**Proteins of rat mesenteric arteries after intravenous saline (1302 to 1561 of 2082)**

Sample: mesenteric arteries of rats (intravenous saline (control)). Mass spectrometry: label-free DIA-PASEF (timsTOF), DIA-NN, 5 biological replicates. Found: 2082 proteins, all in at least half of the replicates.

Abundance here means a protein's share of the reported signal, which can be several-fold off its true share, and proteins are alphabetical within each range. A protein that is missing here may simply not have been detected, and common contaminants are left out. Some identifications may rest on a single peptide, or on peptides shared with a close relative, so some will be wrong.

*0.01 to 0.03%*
gene_name	accession	name
Aarsd1	Q5XI97	Alanyl-tRNA editing protein Aarsd1
Abce1	Abce1	
Abhd4	Abhd4	
Acad8	Acad8	
Acox1	P07872	Peroxisomal acyl-coenzyme A oxidase 1
Acsl6	P33124	Long-chain-fatty-acid--CoA ligase 6
Actr1b	Actr1b	
Acy1a	Q6AYS7	Aminoacylase-1A
Adipoq	Adipoq	
Akr7a2	Q8CG45	Aflatoxin B1 aldehyde reductase member 2
Aldh16a1	Q3T1L0	Aldehyde dehydrogenase family 16 member A1
Aldh5a1	P51650	Succinate-semialdehyde dehydrogenase, mitochondrial
Ang2	Ang2	
Anp32a	P49911	Acidic leucine-rich nuclear phosphoprotein 32 family member A
Apoc4	P55797	Apolipoprotein C-IV
Arfgap1	Q62848	ADP-ribosylation factor GTPase-activating protein 1
Arfip1	Q9JHU5	Arfaptin-1
Arhgef25	Q6P720	Rho guanine nucleotide exchange factor 25
Arih1	Arih1	
Armc10	B1WBW4	Armadillo repeat-containing protein 10
Arpc1a	Q99PD4	Actin-related protein 2/3 complex subunit 1A
Asmtl	Asmtl	
Atad1	Q505J9	Outer mitochondrial transmembrane helix translocase
Atox1	Q9WUC4	Copper transport protein ATOX1
Bsg	P26453	Basigin
C4b	C4b	
C8b	P55314	Complement component C8 beta chain
Cap2	P52481	Adenylyl cyclase-associated protein 2
Casp9	Casp9	
Cc2d1b	Q5FVK6	Coiled-coil and C2 domain-containing protein 1B
Ccar2	Ccar2	
Cd200	P04218	OX-2 membrane glycoprotein
Cd99l2	Q8R1R5	CD99 antigen-like protein 2
Celf2	Q792H5	CUGBP Elav-like family member 2
Chm	P37727	Rab proteins geranylgeranyltransferase component A 1
Clasp2	Q99JD4	CLIP-associating protein 2
Clic1	Q6MG61	Chloride intracellular channel protein 1
Clybl	Q5I0K3	Citramalyl-CoA lyase, mitochondrial
Cnot1	Cnot1	
Cnp	P13233	2',3'-cyclic-nucleotide 3'-phosphodiesterase
Colgalt1	Colgalt1	
Coro7	O35828	Coronin-7
Cotl1	B0BNA5	Coactosin-like protein
Crppa	Q5S6T3	D-ribitol-5-phosphate cytidylyltransferase
Ctps1	Ctps1	
Dap	Q9QX67	Death-associated protein 1
Dclk1	O08875	Serine/threonine-protein kinase DCLK1
Dcps	Q8K4F7	m7GpppX diphosphatase
Dcxr	Q920P0	L-xylulose reductase
Ddx3	Ddx3	
Dmtn	Dmtn	
Dnajb4	Dnajb4	
Dnm1l	O35303	Dynamin-1-like protein
Edem3	Edem3	
Eefsec	Eefsec	
Eif2s3	P81795	Eukaryotic translation initiation factor 2 subunit 3, X-linked
Eif3c	B5DFC8	Eukaryotic translation initiation factor 3 subunit C
Eif4a1	Eif4a1	
Eif4a3	Q3B8Q2	Eukaryotic initiation factor 4A-III
ENSRNOG00000046333	ENSRNOG00000046333	
Erap1	Q9JJ22	Endoplasmic reticulum aminopeptidase 1
Erlec1	Erlec1	
Ermp1	Q6UPR8	Endoplasmic reticulum metallopeptidase 1
F10	Q63207	Coagulation factor X
Fabp1	P02692	Fatty acid-binding protein, liver
Faf1	Q924K2	FAS-associated factor 1
Fbl	P22509	rRNA 2'-O-methyltransferase fibrillarin
Fkbp15	Fkbp15	
Fxr2	Fxr2	
Fxyd1	O08589	Phospholemman
Gart	Gart	
Gna13	Q6Q7Y5	Guanine nucleotide-binding protein subunit alpha-13
Gnai3	P08753	Guanine nucleotide-binding protein G(i) subunit alpha-3
Gnl1	Q6MG06	Guanine nucleotide-binding protein-like 1
Gpd1	O35077	Glycerol-3-phosphate dehydrogenase [NAD(+)], cytoplasmic
Gpx4	P36970	Phospholipid hydroperoxide glutathione peroxidase
Gsta4	P14942	Glutathione S-transferase alpha-4
Hnrnph3	Hnrnph3	
Hrc	Hrc	
Hrg	Q99PS8	Histidine-rich glycoprotein
Hsd17b8	Q6MGB5	(3R)-3-hydroxyacyl-CoA dehydrogenase
Hspa12a	Hspa12a	
Hspa4	O88600	Heat shock 70 kDa protein 4
Htra1	Q9QZK5	Serine protease HTRA1
Huwe1	P51593	E3 ubiquitin-protein ligase HUWE1
Igf2r	Igf2r	
Ilkap	Q9Z1Z6	Integrin-linked kinase-associated serine/threonine phosphatase 2C
Itih1	Itih1	
Kif13b	Kif13b	
Lcmt1	Q6P4Z6	Leucine carboxyl methyltransferase 1
Lgals5	P47967	Galectin-5
Lrpprc	Q5SGE0	Leucine-rich PPR motif-containing protein, mitochondrial
Lxn	Q64361	Latexin
Lyve1	Lyve1	
Mag	P07722	Myelin-associated glycoprotein
Map1	P01048	T-kininogen 1
Marcks	P30009	Myristoylated alanine-rich C-kinase substrate
Matr3	P43244	Matrin-3
Mical1	D3ZBP4	[F-actin]-monooxygenase MICAL1
Mlycd	Q920F5	Malonyl-CoA decarboxylase, mitochondrial
Mpp7	Q5U2Y3	MAGUK p55 subfamily member 7
Mtch1	Mtch1	
Nap1l4	Q5U2Z3	Nucleosome assembly protein 1-like 4
Naprt	Q6XQN1	Nicotinate phosphoribosyltransferase
Nek9	Nek9	
Ngly1	Q5XI55	Peptide-N(4)-(N-acetyl-beta-glucosaminyl)asparagine amidase
Nln	P42676	Neurolysin, mitochondrial
Nmt1	Q8K1Q0	Glycylpeptide N-tetradecanoyltransferase 1
Notch3	Q9R172	Neurogenic locus notch homolog protein 3
Nucb1	Q63083	Nucleobindin-1
P2rx1	P47824	P2X purinoceptor 1
P4ha2	P4ha2	
Pacs2	Pacs2	
Palmd	Q4KM62	Palmdelphin
Pcbd2	Pcbd2	
Pcna	P04961	Proliferating cell nuclear antigen
Pds5a	A4L9P7	Sister chromatid cohesion protein PDS5 homolog A
Pfdn4	Pfdn4	
Pgam2	P16290	Phosphoglycerate mutase 2
Pgm3	Pgm3	
Pgp	D3ZDK7	Glycerol-3-phosphate phosphatase
Phb2	Q5XIH7	Prohibitin-2
Plekho2	Plekho2	
Plscr3	Q6QBQ4	Phospholipid scramblase 3
Plxnb2	Plxnb2	
Plxnd1	Plxnd1	
Ppm1a	P20650	Protein phosphatase 1A
Ppm1f	Q9WVR7	Protein phosphatase 1F
Ppp1r2	P50411	Protein phosphatase inhibitor 2
Prss33	Prss33	
Psma6	P60901	Proteasome subunit alpha type-6
Psmb4	P34067	Proteasome subunit beta type-4
Psmb5	P28075	Proteasome subunit beta type-5
Ptpa	Ptpa	
Rab15	P35289	Ras-related protein Rab-15
Rab34	Q5U1Y1	Ras-related protein Rab-34
Rab5c	Rab5c	
Rabep1	O35550	Rab GTPase-binding effector protein 1
Rbbp9	O88350	Serine hydrolase RBBP9
Rcsd1	Rcsd1	
RGD1566265	RGD1566265	
Rheb	Q62639	GTP-binding protein Rheb
Rpl23	P62832	Large ribosomal subunit protein uL14
Rplp0	P19945	Large ribosomal subunit protein uL10
Rps28	P62859	Small ribosomal subunit protein eS28
Rps6ka5	Rps6ka5	
Sarnp	Q498U4	SAP domain-containing ribonucleoprotein
Scly	Q68FT9	Selenocysteine lyase
Scp2	P11915	Sterol carrier protein 2
Sec24c	Sec24c	
Sephs1	Sephs1	
Sirt5	Q68FX9	NAD-dependent protein deacylase sirtuin-5, mitochondrial
Slc25a24	Slc25a24	
Slc27a1	P97849	Long-chain fatty acid transport protein 1
Slit3	O88280	Slit homolog 3 protein
Snx18	Snx18	
Sort1	O54861	Sortilin
Sptbn2	Q9QWN8	Spectrin beta chain, non-erythrocytic 2
Srrm2	Srrm2	
Stab1	Stab1	
Stk24	B0LT89	Serine/threonine-protein kinase 24
Stk38l	Stk38l	
Strn	P70483	Striatin
Stx7	O70257	Syntaxin-7
Sugt1	B0BN85	Protein SGT1 homolog
Sult1a1	P17988	Sulfotransferase 1A1
Sumo4	Sumo4	
Syn1	P09951	Synapsin-1
Synpo	Q9Z327	Synaptopodin
Tbcc	Tbcc	
Thbs1	Thbs1	
Thbs3	Thbs3	
Tinagl1	Q9EQT5	Tubulointerstitial nephritis antigen-like
Tmco1	Q5I0H4	Calcium load-activated calcium channel
Tmem11	B0BN86	Transmembrane protein 11, mitochondrial
Tmem43	Q5XIP9	Transmembrane protein 43
Tom1	Tom1	
Tor1a	Q68G38	Torsin-1A
Triobp	Triobp	
Tsn	Tsn	
Tubb6	Tubb6	
Twf1	Q5RJR2	Twinfilin-1
Uba2	Uba2	
Uba5	Q5M7A4	Ubiquitin-like modifier-activating enzyme 5
Ube2o	Ube2o	
Usp5	Usp5	
Ywhag	P61983	14-3-3 protein gamma
Zadh2	Zadh2	
Znrd2	Znrd2	

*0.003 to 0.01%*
gene_name	accession	name
-	-	
Adamtsl4	Q4FZU4	ADAMTS-like protein 4
Adprhl2	Adprhl2	
Ank2	Ank2	
Arhgap1	Arhgap1	
Atp13a4	Atp13a4	
Blvra	P46844	Biliverdin reductase A
Capn5	Q8R4C0	Calpain-5
Casp4	Casp4	
Ccdc9	Ccdc9	
Cnpy3	Cnpy3	
Cpt1a	P32198	Carnitine O-palmitoyltransferase 1, liver isoform
Cr1l	Q63135	Complement component receptor 1-like protein
Cyp2d4	Q64680	Cytochrome P450 2D4
Dynlrb1	P62628	Dynein light chain roadblock-type 1
Emilin1	Emilin1	
ENSRNOG00000023547	ENSRNOG00000023547	
ENSRNOG00000024757	ENSRNOG00000024757	
ENSRNOG00000050000	P20766	Ig lambda-1 chain C region
Eps15l1	Eps15l1	
Etf1	Q5U2Q7	Eukaryotic peptide chain release factor subunit 1
Exoc6b	Exoc6b	
Fat1	Fat1	
Fdxr	P56522	NADPH:adrenodoxin oxidoreductase, mitochondrial
Ggt5	Q9QWE9	Glutathione hydrolase 5 proenzyme
H6pd	H6pd	
Hagh	O35952	Hydroxyacylglutathione hydrolase, mitochondrial
Hexa	Q641X3	Beta-hexosaminidase subunit alpha
Itga11	Itga11	
Itga6	Itga6	
Mcm7	Mcm7	
Mst1	Mst1	
Myg1	Q641W2	MYG1 exonuclease
Napa	P54921	Alpha-soluble NSF attachment protein
Ncdn	O35095	Neurochondrin
Ndufb5	Ndufb5	
Ndufb8	Ndufb8	
Otc	P00481	Ornithine transcarbamylase, mitochondrial
Paxx	Paxx	
Pdlim2	Q6AYD6	PDZ and LIM domain protein 2
Pdp1	O88483	[Pyruvate dehydrogenase [acetyl-transferring]]-phosphatase 1, mitochondrial
Ppp1r21	Ppp1r21	
Ppp5c	P53042	Serine/threonine-protein phosphatase 5
Praf2	Praf2	
Ptbp1	Q00438	Polypyrimidine tract-binding protein 1
Ptpn23	O88902	Tyrosine-protein phosphatase non-receptor type 23
Rangrf	Rangrf	
Rbm3	Q925G0	RNA-binding protein 3
Reck	Reck	
Recql5	D4ACP5	ATP-dependent DNA helicase Q5
RGD:1309534	RGD:1309534	
Rnf181	Q6AXU4	E3 ubiquitin-protein ligase RNF181
Rps3	P62909	Small ribosomal subunit protein uS3
Rtca	Rtca	
Serpina3m	Q63556	Serine protease inhibitor A3M
Slain2	Slain2	
Slc27a4	Slc27a4	
Spag9	Spag9	
Sphk2	Sphk2	
Ssr4	Q07984	Translocon-associated protein subunit delta
Stat5b	P52632	Signal transducer and activator of transcription 5B
Stmn1	P13668	Stathmin
Sumf2	Sumf2	
Timm8b	P62078	Mitochondrial import inner membrane translocase subunit Tim8 B
Tollip	A2RUW1	Toll-interacting protein
Tomm34	Q3KRD5	Mitochondrial import receptor subunit TOM34
Tpp2	Q64560	Tripeptidyl-peptidase 2
Trnt1	Trnt1	
Ttc1	Ttc1	
Upf1	Upf1	
Vapa	Q9Z270	Vesicle-associated membrane protein-associated protein A